== CNBP (CCHC-type zinc finger nucleic acid binding protein) in Bos taurus [Q3T0Q6] ==

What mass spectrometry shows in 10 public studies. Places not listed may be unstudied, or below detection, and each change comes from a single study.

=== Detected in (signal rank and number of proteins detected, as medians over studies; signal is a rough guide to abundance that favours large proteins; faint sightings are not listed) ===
- corpus luteum	rank 400 of 1700 (1 study)
- skeletal muscle	rank 380 of 940 (1 study)
- granulosa cells	rank 930 of 4100 (1 study)
- endometrial epithelial cells	rank 650 of 1700 (1 study)
- vitreous humor	rank 810 of 1200 (1 study)
- cumulus cells	rank 1300 of 2100 (1 study)
- rumen epithelium	rank 1700 of 3000 (1 study)
- anterior pituitary	rank 2000 of 3800 (1 study)
- testis	rank 2700 of 4400 (1 study)

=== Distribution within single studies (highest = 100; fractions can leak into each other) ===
- ovarian cortex decellularized extracellular matrix 100, oviduct decellularized extracellular matrix 81, ovarian medulla decellularized extracellular matrix 75, endometrium decellularized extracellular matrix 40

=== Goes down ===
- corpus luteum of German Fleckvieh dairy cows; estrous cycle day 8-12 vs day 5-7: 1.5× (n=8)
- corpus luteum of German Fleckvieh dairy cows; pregnancy month >7 vs month 1-2: 1.6× (n=8)

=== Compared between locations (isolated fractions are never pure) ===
- Bos taurus decellularized extracellular matrix; endometrium vs oviduct: 1.6× lower (n=10)